## aceA, Isocitrate lyase, Pseudomonas putida

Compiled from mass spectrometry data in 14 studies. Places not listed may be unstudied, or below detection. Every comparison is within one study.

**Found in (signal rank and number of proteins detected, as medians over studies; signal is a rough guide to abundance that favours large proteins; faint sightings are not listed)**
  cultured cells | rank 300 of 2000 (14 studies, middle half 190 to 510)

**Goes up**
  Pseudomonas putida KT2440 wild-type strain cultures; acetate vs glucose as carbon source: 130x (n=3)
  Pseudomonas putida KT2440 wild-type strain cultures; glucose with acetate vs glucose alone: 4.3x (n=3)
  Pseudomonas putida KT2440 carrying an empty vector; 1 g/L isoprenol vs no isoprenol: 2.6x (n=4)
  Pseudomonas putida KT2440 engineered strain 2595; 24 h vs 8 h in tubes: 1.6x (n=3)
  rhamnolipid-producing Pseudomonas putida JAG1 (KT2440 derivative) cells grown in M9 mineral medium; acetate vs glucose as sole carbon source: 33x (n=5)

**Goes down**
  engineered Pseudomonas putida KT2440 strain 2162 cells; fleQ deletion vs parent strain: 1.7x (n=4)
  engineered Pseudomonas putida KT2440 strain 2162 cells; gacA deletion vs parent strain: 2.4x (n=4)
  Pseudomonas putida KT2440 strain HGL0496 cultured in M9 glucose medium; isoprenol vs no isoprenol: 9.2x (n=3)
  Pseudomonas putida KT2440 strain HGL0500 cultured in M9 glucose medium; isoprenol vs no isoprenol: 15x (n=3)
  Pseudomonas putida KT2440 strain HGL0638 cultured in M9 glucose medium; isoprenol vs no isoprenol: 11x (n=3)
  Pseudomonas putida KT2440 strain HGL0640 cultured in M9 glucose medium; isoprenol vs no isoprenol: 3.4x (n=3)
  cells of engineered Pseudomonas putida KT2440 strains; high sugar mixture vs glucose minimal medium, evolved strain LSM1: 1.6x (n=4)
  Pseudomonas putida KT2440 isoprenol-producing CRISPRi strains; CRISPRi of PP_0812, PP_0815 vs control strain: 4x (n=3)
  Pseudomonas putida KT2440 isoprenol-producing CRISPRi strains; CRISPRi of PP_0812, PP_1769 vs control strain: 6.2x (n=3)
  Pseudomonas putida KT2440 isoprenol-producing CRISPRi strains; CRISPRi of PP_0812, PP_4189 vs control strain: 4.8x (n=3)
  Pseudomonas putida KT2440 isoprenol-producing CRISPRi strains; CRISPRi of PP_0813, PP_0814, PP_1769 vs control strain: 6.8x (n=3)
  Pseudomonas putida KT2440 isoprenol-producing CRISPRi strains; CRISPRi of PP_0813, PP_0814 vs control strain: 3.2x (n=3)
  Pseudomonas putida KT2440 cultures carrying CRISPRi gRNA arrays; CRISPRi PP_0368/PP_0812/PP_1769 array vs control strain: 4x (n=3)
  Pseudomonas putida KT2440 CRISPRi strains engineered for isoprenol production; CRISPRi PP_0368+PP_0437 vs control strain: 1.9x (n=3)
  Pseudomonas putida KT2440 CRISPRi strains engineered for isoprenol production; CRISPRi PP_0368+PP_0751+PP_0812+PP_0815 vs control strain: 4.6x (n=3)
  Pseudomonas putida KT2440 CRISPRi strains engineered for isoprenol production; CRISPRi PP_0368+PP_0751+PP_0812 vs control strain: 4.6x (n=3)
  Pseudomonas putida KT2440 CRISPRi strains engineered for isoprenol production; CRISPRi PP_0368+PP_0751+PP_0813 vs control strain: 3.7x (n=3); this study has 19 more such comparisons
  Pseudomonas putida KT2440 engineered strains for isoprenol production; CRISPRi array targeting PP_0368, PP_0528, PP_0751, PP_0815 vs control strain: 1.6x (n=3)